## TG 16:0_17:1_22:5

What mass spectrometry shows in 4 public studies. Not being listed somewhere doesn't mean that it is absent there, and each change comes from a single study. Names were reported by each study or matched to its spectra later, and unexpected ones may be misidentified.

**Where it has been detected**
- blood serum (Homo sapiens) [1 study]
- HCT116 spheroids (Homo sapiens) [1 study]
- HT-29 spheroids (Homo sapiens) [1 study]
- MIA PaCa-2 cells (Homo sapiens) [1 study]
- CD8+ T cells (Mus musculus) [1 study]

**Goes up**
- human HCT 116 colorectal cancer spheroids | cerulenin (IC50, 48 h) vs control | 1.6x (n=5)